# RUVBL2 (RuvB-like helicase), Chlorocebus sabaeus

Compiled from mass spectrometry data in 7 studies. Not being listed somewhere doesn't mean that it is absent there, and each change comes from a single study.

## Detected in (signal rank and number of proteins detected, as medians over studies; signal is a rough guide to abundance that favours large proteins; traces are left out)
• Vero E6 cells (Chlorocebus sabaeus with Severe acute respiratory syndrome coronavirus 2)  #240 of 2900 (6 studies, 160 to 1000)
• Vero E6 cells  #780 of 5100 (2 studies, 490 to 1100)
• COS-7 cells  #1000 of 7900 (1 study)